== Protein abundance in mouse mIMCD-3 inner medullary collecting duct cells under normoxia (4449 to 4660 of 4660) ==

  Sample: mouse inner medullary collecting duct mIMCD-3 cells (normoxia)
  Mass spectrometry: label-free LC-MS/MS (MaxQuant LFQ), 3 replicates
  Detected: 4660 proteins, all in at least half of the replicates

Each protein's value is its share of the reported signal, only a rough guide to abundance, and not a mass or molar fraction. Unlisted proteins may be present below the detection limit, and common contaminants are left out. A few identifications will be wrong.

rank	gene	accession	protein_name	share (ppm)	seen_in
4449	Gcfc2	Q8BKT3	Intron Large complex component GCFC2	4.3	2/3
4450	Rpusd3	Q14AI6	Mitochondrial mRNA pseudouridine synthase Rpusd3	4.3	2/3
4451	Gpalpp1	Q69ZC8	GPALPP motifs-containing protein 1	4.3	2/3
4452	Daam1	Q8BPM0	Disheveled-associated activator of morphogenesis 1	4.3	2/3
4453	Rreb1	Q3UH06	Ras-responsive element-binding protein 1	4.3	2/3
4454	Gab1	Q9QYY0	GRB2-associated-binding protein 1	4.3	3/3
4455	Slc35f2	Q7TML3	Solute carrier family 35 member F2	4.3	2/3
4456	Htt	P42859	Huntingtin	4.3	2/3
4457	Naaa	Q9D7V9	N-acylethanolamine-hydrolyzing acid amidase	4.3	2/3
4458	Aplf	Q9D842	Aprataxin and PNK-like factor	4.2	2/3
4459	Myo9b	Q9QY06	Unconventional myosin-IXb	4.2	2/3
4460	Hectd4	E9Q2E4	HECT domain E3 ubiquitin protein ligase 4	4.2	2/3
4461	Med18	Q9CZ82	Mediator of RNA polymerase II transcription subunit 18	4.2	2/3
4462	Parp12	Q8BZ20	Protein mono-ADP-ribosyltransferase PARP12	4.2	3/3
4463	Lin9	Q8C735	Protein lin-9 homolog	4.2	2/3
4464	Atf2	P16951	Cyclic AMP-dependent transcription factor ATF-2	4.2	2/3
4465	Wdr20	Q3UWE6	WD repeat-containing protein 20	4.2	2/3
4466	2310022A10Rik	Q8R3Y5	Uncharacterized protein C19orf47 homolog	4.2	3/3
4467	Alkbh3	Q8K1E6	Alpha-ketoglutarate-dependent dioxygenase alkB homolog 3	4.2	2/3
4468	Zfp871	Q80XN4	Zinc finger protein 871	4.1	2/3
4469	Cdkn2a	Q64364	Tumor suppressor ARF	4.1	2/3
4470	Dph1	Q5NCQ5	2-(3-amino-3-carboxypropyl)histidine synthase subunit 1	4.1	2/3
4471	Caap1	Q8VDY9	Caspase activity and apoptosis inhibitor 1	4.1	2/3
4472	Tln2	Q71LX4	Talin-2	4.1	2/3
4473	Dph6	Q9CQ28	Diphthine--ammonia ligase	4.1	3/3
4474	Epdr1	Q99M71	Mammalian ependymin-related protein 1	4.1	3/3
4475	Zfyve19	Q9DAZ9	Abscission/NoCut checkpoint regulator	4.1	3/3
4476	Mllt1	Q9ERL0	Btk-PH-domain binding protein	4.1	2/3
4477	Acacb	E9Q4Z2	Acetyl-CoA carboxylase 2	4.1	2/3
4478	Fhip2a	Q8CDM8	FHF complex subunit HOOK interacting protein 2A	4	2/3
4479	Nbea	Q9EPN1	Neurobeachin	4	2/3
4480	Wdr7	Q920I9	WD repeat-containing protein 7	4	2/3
4481	Pms2	P54279	Mismatch repair endonuclease PMS2	4	2/3
4482	Igtp	Q9DCE9	Immunity-related GTPase family M protein 3	4	2/3
4483	Adck5	Q80V03	Uncharacterized aarF domain-containing protein kinase 5	4	2/3
4484	Dus2	Q9D7B1	tRNA-dihydrouridine(20) synthase [NAD(P)+]-like	4	3/3
4485	Ap4m1	Q9JKC7	AP-4 complex subunit mu-1	4	2/3
4486	Usp16	Q99LG0	Ubiquitin carboxyl-terminal hydrolase 16	4	2/3
4487	Ifrd2	Q9D8U0	Interferon-related developmental regulator 2	4	2/3
4488	Plscr1	Q9JJ00	Phospholipid scramblase 1	4	3/3
4489	Pex13	Q9D0K1	Peroxisomal membrane protein PEX13	4	2/3
4490	Spen	A2ADB1	Msx2-interacting protein	4	2/3
4491	Rad51ap1	Q8C551	RAD51-associated protein 1	3.9	3/3
4492	Phc1	Q64028	Polyhomeotic-like protein 1	3.9	2/3
4493	Myo1e	E9Q634	Unconventional myosin-Ie	3.9	2/3
4494	Brap	Q99MP8	BRCA1-associated protein	3.9	2/3
4495	Haus7	Q8BKT8	HAUS augmin-like complex subunit 7	3.9	2/3
4496	Ppp1r12c	Q3UMT1	Protein phosphatase 1 regulatory subunit 12C	3.9	2/3
4497	Clptm1l	Q8BXA5	Lipid scramblase CLPTM1L	3.9	2/3
4498	Creg1	O88668	Protein CREG1	3.9	3/3
4499	Fam89b	Q9QUI1	Leucine repeat adapter protein 25	3.8	2/3
4500	Rnaseh2c	Q9CQ18	Ribonuclease H2 subunit C	3.8	2/3
4501	Grk6	O70293	G protein-coupled receptor kinase 6	3.8	2/3
4502	Dnm1	P39053	Dynamin-1	3.8	2/3
4503	Cdk19	Q8BWD8	Cyclin-dependent kinase 19	3.8	3/3
4504	Stk25	Q9Z2W1	Serine/threonine-protein kinase 25	3.8	3/3
4505	Ctu1	Q99J10	Cytoplasmic tRNA 2-thiolation protein 1	3.8	3/3
4506	Gpr107	Q8BUV8	Protein GPR107	3.8	2/3
4507	Ppp1r21	Q3TDD9	Protein phosphatase 1 regulatory subunit 21	3.8	2/3
4508	Zbed6	D2EAC2	Zinc finger BED domain-containing protein 6	3.7	2/3
4509	Mbtps1	Q9WTZ2	Membrane-bound transcription factor site-1 protease	3.7	3/3
4510	Cog6	Q8R3I3	Conserved oligomeric Golgi complex subunit 6	3.7	2/3
4511	Rab8b	P61028	Ras-related protein Rab-8B	3.7	2/3
4512	Tmem126a	Q9D8Y1	Transmembrane protein 126A	3.7	2/3
4513	Pygo2	Q3V113	Pygopus 2	3.7	2/3
4514	Ccn2	P29268	CCN family member 2	3.7	2/3
4515	Gpatch1	Q9DBM1	G patch domain-containing protein 1	3.7	2/3
4516	Vps50	Q8CI71	Syndetin	3.7	3/3
4517	Clk2	O35491	Dual specificity protein kinase CLK2	3.6	3/3
4518	Ikbkg	O88522	NF-kappa-B essential modulator	3.6	2/3
4519	Runx1	Q03347	Runt-related transcription factor 1	3.6	3/3
4520	Rbm15b	Q6PHZ5	Putative RNA-binding protein 15B	3.6	2/3
4521	Taf12	Q8VE65	Transcription initiation factor TFIID subunit 12	3.6	2/3
4522	Trappc12	Q8K2L8	Trafficking protein particle complex subunit 12	3.6	2/3
4523	Abcb8	Q9CXJ4	Mitochondrial potassium channel ATP-binding subunit	3.6	2/3
4524	Saraf	Q8R3Q0	Store-operated calcium entry-associated regulatory factor	3.6	3/3
4525	Derpc	P0CG14	Decreased expression in renal and prostate cancer protein	3.6	2/3
4526	Gmeb2	P58929	Glucocorticoid modulatory element-binding protein 2	3.5	2/3
4527	Enoph1	Q8BGB7	Enolase-phosphatase E1	3.5	2/3
4528	Slc25a20	Q9Z2Z6	Mitochondrial carnitine/acylcarnitine carrier protein	3.5	2/3
4529	Cyld	Q80TQ2	Ubiquitin carboxyl-terminal hydrolase CYLD	3.5	2/3
4530	Agpat5	Q9D1E8	1-acyl-sn-glycerol-3-phosphate acyltransferase epsilon	3.5	2/3
4531	Fah	P35505	Fumarylacetoacetase	3.5	2/3
4532	Lgals8	Q9JL15	Galectin-8	3.5	3/3
4533	Mex3d	Q3UE17	RNA-binding protein MEX3D	3.5	2/3
4534	Hdhd5	Q91WM2	Haloacid dehalogenase-like hydrolase domain-containing 5	3.5	2/3
4535	Tbpl1	P62340	TATA box-binding protein-like 1	3.5	2/3
4536	Mzt1	Q8BUR9	Mitotic-spindle organizing protein 1	3.5	2/3
4537	Kdm5a	Q3UXZ9	Lysine-specific demethylase 5A	3.5	2/3
4538	Lactb	Q9EP89	Serine beta-lactamase-like protein LACTB, mitochondrial	3.4	2/3
4539	Gatm	Q9D964	Glycine amidinotransferase, mitochondrial	3.4	3/3
4540	Gas2l3	Q3UWW6	GAS2-like protein 3	3.4	3/3
4541	Trnau1ap	Q80VC6	tRNA selenocysteine 1-associated protein 1	3.4	2/3
4542	Haspin	Q9Z0R0	Serine/threonine-protein kinase haspin	3.4	2/3
4543	Gstcd	Q5RL51	Glutathione S-transferase C-terminal domain-containing protein	3.4	2/3
4544	Spg21	Q9CQC8	Maspardin	3.4	2/3
4545	Q8VE95	Q8VE95	UPF0598 protein C8orf82 homolog	3.4	2/3
4546	Zswim8	Q3UHH1	Zinc finger SWIM domain-containing protein 8	3.4	2/3
4547	Cutc	Q9D8X1	Copper homeostasis protein cutC homolog	3.4	2/3
4548	Sdhd	Q9CXV1	Succinate dehydrogenase [ubiquinone] cytochrome b small subunit, mitochondrial	3.3	3/3
4549	Kif3a	P28741	Kinesin-like protein KIF3A	3.3	2/3
4550	Taf1	Q80UV9	Transcription initiation factor TFIID subunit 1	3.3	2/3
4551	Fbxl6	Q9QXW0	F-box/LRR-repeat protein 6	3.3	2/3
4552	Aspm	Q8CJ27	Abnormal spindle-like microcephaly-associated protein homolog	3.3	3/3
4553	Cuta	Q9CQ89	Protein CutA	3.3	2/3
4554	Ralgapa1	Q6GYP7	Ral GTPase-activating protein subunit alpha-1	3.3	3/3
4555	Snx17	Q8BVL3	Sorting nexin-17	3.2	2/3
4556	Mapkap1	Q8BKH7	Target of rapamycin complex 2 subunit MAPKAP1	3.2	2/3
4557	Pmvk	Q9D1G2	Phosphomevalonate kinase	3.2	3/3
4558	Prkd2	Q8BZ03	Serine/threonine-protein kinase D2	3.2	3/3
4559	Msrb2	Q78J03	Methionine-R-sulfoxide reductase B2, mitochondrial	3.2	2/3
4560	Nkiras2	Q9CR56	NF-kappa-B inhibitor-interacting Ras-like protein 2	3.2	2/3
4561	Arhgef17	Q80U35	Rho guanine nucleotide exchange factor 17	3.2	2/3
4562	Prr14	Q7TPN9	Proline-rich protein 14	3.2	3/3
4563	Stk4	Q9JI11	Serine/threonine-protein kinase 4	3.1	2/3
4564	Bcar1	Q61140	Breast cancer anti-estrogen resistance protein 1	3.1	2/3
4565	Znf706	Q9D115	Zinc finger protein 706	3.1	2/3
4566	Camsap2	Q8C1B1	Calmodulin-regulated spectrin-associated protein 2	3.1	2/3
4567	Slf2	Q6P9P0	SMC5-SMC6 complex localization factor protein 2	3.1	3/3
4568	Efnb2	P52800	Ephrin-B2	3.1	2/3
4569	Fosl2	P47930	Fos-related antigen 2	3.1	2/3
4570	Ttc23l	A6H6E9	Tetratricopeptide repeat protein 23-like	3.1	2/3
4571	Nufip1	Q9QXX8	FMR1-interacting protein NUFIP1	3.1	2/3
4572	Raph1	F2Z3U3	Ras association (RalGDS/AF-6) and pleckstrin homology domains 1	3.1	2/3
4573	Akt1	P31750	RAC-alpha serine/threonine-protein kinase	3.1	2/3
4574	Blm	O88700	RecQ-like DNA helicase BLM	3	2/3
4575	Apobr	Q8VBT6	Apolipoprotein B receptor	3	2/3
4576	Brms1l	Q3U1T3	Breast cancer metastasis-suppressor 1-like protein	3	2/3
4577	Abl2	Q4JIM5	Tyrosine-protein kinase ABL2	3	2/3
4578	Fchsd1	Q6PFY1	F-BAR and double SH3 domains protein 1	3	2/3
4579	Zbtb10	E9Q8X5	Zinc finger and BTB domain containing 10	3	2/3
4580	Snx18	Q91ZR2	Sorting nexin-18	3	2/3
4581	Opa3	Q505D7	Optic atrophy 3 protein homolog	3	2/3
4582	Timm17b	Q9Z0V7	Mitochondrial import inner membrane translocase subunit Tim17-B	3	2/3
4583	Tars3	Q8BLY2	Threonine--tRNA ligase 2, cytoplasmic	3	2/3
4584	Pi4k2b	Q8CBQ5	Phosphatidylinositol 4-kinase type 2-beta	2.9	2/3
4585	P3h1	Q3V1T4	Prolyl 3-hydroxylase 1	2.9	2/3
4586	Mpg	Q04841	DNA-3-methyladenine glycosylase	2.9	2/3
4587	Cnot6l	Q8VEG6	CCR4-NOT transcription complex subunit 6-like	2.9	2/3
4588	Igfbp7	Q61581	Insulin-like growth factor-binding protein 7	2.9	2/3
4589	Ccnl1	Q52KE7	Cyclin-L1	2.9	2/3
4590	Mars2	Q499X9	Methionine--tRNA ligase, mitochondrial	2.9	2/3
4591	Troap	B7ZNG4	Tastin	2.8	2/3
4592	Snx16	Q8C080	Sorting nexin-16	2.8	2/3
4593	Gbe1	Q9D6Y9	1,4-alpha-glucan-branching enzyme	2.8	2/3
4594	Cdcp1	Q5U462	CUB domain-containing protein 1	2.8	2/3
4595	St14	P56677	Suppressor of tumorigenicity 14 protein homolog	2.8	2/3
4596	Stat6	P52633	Signal transducer and transcription activator 6	2.8	3/3
4597	Mettl15	Q9DCL4	12S rRNA N(4)-cytidine methyltransferase METTL15	2.8	2/3
4598	Aifm2	Q8BUE4	Ferroptosis suppressor protein 1	2.8	2/3
4599	Fars2	Q99M01	Phenylalanine--tRNA ligase, mitochondrial	2.7	2/3
4600	Prr12	E9PYL2	Proline-rich protein 12	2.7	2/3
4601	Ntpcr	Q9CQA9	Cancer-related nucleoside-triphosphatase homolog	2.7	2/3
4602	Gca	Q8VC88	Grancalcin	2.7	3/3
4603	Ptp4a2	O70274	Protein tyrosine phosphatase type IVA 2	2.7	2/3
4604	Sec61a2	Q9JLR1	Protein transport protein Sec61 subunit alpha isoform 2	2.7	3/3
4605	Gkap1	Q9JMB0	G kinase-anchoring protein 1	2.7	2/3
4606	Uqcc1	Q9CWU6	Ubiquinol-cytochrome c reductase complex assembly factor 1	2.7	2/3
4607	Gxylt1	Q3UHH8	Glucoside xylosyltransferase 1	2.6	2/3
4608	Gtpbp3	Q923K4	5-taurinomethyluridine-[tRNA] synthase subunit GTPB3, mitochondrial	2.6	2/3
4609	Csnk1g3/Csnk1g2	Q8C4X2	Casein kinase I isoform gamma-3	2.6	2/3
4610	Rrn3	B2RS91	RNA polymerase I-specific transcription initiation factor RRN3	2.6	3/3
4611	Gli3	Q61602	Transcriptional activator GLI3	2.6	2/3
4612	Trib3	Q8K4K2	Tribbles homolog 3	2.6	2/3
4613	Haus8	Q99L00	HAUS augmin-like complex subunit 8	2.6	2/3
4614	Spryd7	Q3TFQ1	SPRY domain-containing protein 7	2.6	2/3
4615	Plekha7	Q3UIL6	Pleckstrin homology domain-containing family A member 7	2.5	2/3
4616	Ubr1	O70481	E3 ubiquitin-protein ligase UBR1	2.5	2/3
4617	Elf1	Q60775	ETS-related transcription factor Elf-1	2.5	2/3
4618	Elmo2	Q8BHL5	Engulfment and cell motility protein 2	2.5	3/3
4619	Smarcal1	Q8BJL0	SWI/SNF-related matrix-associated actin-dependent regulator of chromatin subfamily A-like protein 1	2.5	2/3
4620	Znf592	Q8BHZ4	Zinc finger protein 592	2.5	2/3
4621	Zfp738	B8JJX8	Zinc finger protein 738	2.5	3/3
4622	Cdkn2b	P55271	Cyclin-dependent kinase 4 inhibitor B	2.5	3/3
4623	Spice1	Q8C804	Spindle and centriole-associated protein 1	2.5	2/3
4624	Sin3b	Q62141	Paired amphipathic helix protein Sin3b	2.4	2/3
4625	Necap2	Q9D1J1	Adaptin ear-binding coat-associated protein 2	2.4	2/3
4626	Banp	Q8VBU8	Protein BANP	2.4	2/3
4627	Nr2c2ap	Q3TV70	Nuclear receptor 2C2-associated protein	2.4	2/3
4628	Arhgap21	Q6DFV3	Rho GTPase-activating protein 21	2.4	2/3
4629	Man2c1	Q91W89	Alpha-mannosidase 2C1	2.3	2/3
4630	Inpp1	P49442	Inositol polyphosphate 1-phosphatase	2.2	2/3
4631	Zfyve1	Q810J8	Zinc finger FYVE domain-containing protein 1	2.2	2/3
4632	Ankmy2	Q3TPE9	Ankyrin repeat and MYND domain-containing protein 2	2.2	3/3
4633	Sphk2	Q9JIA7	Sphingosine kinase 2	2.2	2/3
4634	Vps26b	Q8C0E2	Vacuolar protein sorting-associated protein 26B	2.2	2/3
4635	Rnf220	Q6PDX6	E3 ubiquitin-protein ligase Rnf220	2.1	2/3
4636	Naf1	Q3UMQ8	H/ACA ribonucleoprotein complex non-core subunit NAF1	2.1	2/3
4637	Zdhhc20	Q5Y5T1	Palmitoyltransferase ZDHHC20	2.1	2/3
4638	Tada2b	D3Z4Z0	Transcriptional adapter	2.1	2/3
4639	Fastkd2	Q922E6	FAST kinase domain-containing protein 2, mitochondrial	2.1	2/3
4640	Cnnm3	Q32NY4	Metal transporter CNNM3	2.1	2/3
4641	Slc4a4	O88343	Electrogenic sodium bicarbonate cotransporter 1	2.1	2/3
4642	Ak4	Q9WUR9	Adenylate kinase 4, mitochondrial	1.9	2/3
4643	Pdp1	Q3UV70	[Pyruvate dehydrogenase [acetyl-transferring]]-phosphatase 1, mitochondrial	1.7	2/3
4644	Pdpr	Q7TSQ8	Pyruvate dehydrogenase phosphatase regulatory subunit, mitochondrial	1.6	2/3
4645	Cenpx	Q8C4X1	Centromere protein X	1.6	2/3
4646	B3glct	Q8BHT6	Beta-1,3-glucosyltransferase	1.6	2/3
4647	Tfcp2	Q9ERA0	Alpha-globin transcription factor CP2	1.5	2/3
4648	Endog	O08600	Endonuclease G, mitochondrial	1.5	2/3
4649	Pithd1	Q8BWR2	PITH domain-containing protein 1	1.5	3/3
4650	Znf467	Q8JZL0	Zinc finger protein 467	1.4	3/3
4651	Atp23	Q9CWQ3	Mitochondrial inner membrane protease ATP23 homolog	1.4	2/3
4652	Ggcx	Q9QYC7	Vitamin K-dependent gamma-carboxylase	1.4	2/3
4653	Tlk1	Q8C0V0	Serine/threonine-protein kinase tousled-like 1	1.4	2/3
4654	Ift27	Q9D0P8	Intraflagellar transport protein 27 homolog	1.2	2/3
4655	Myo5b	P21271	Unconventional myosin-Vb	1.2	2/3
4656	Cenpn	Q9CZW2	Centromere protein N	1.2	2/3
4657	Map3k7	Q62073	Mitogen-activated protein kinase kinase kinase 7	1	2/3
4658	Trpm7	Q923J1	Transient receptor potential cation channel subfamily M member 7	1	2/3
4659	Trim26	Q99PN3	Tripartite motif-containing protein 26	0.98	2/3
4660	Dock1	Q8BUR4	Dedicator of cytokinesis protein 1	0.88	2/3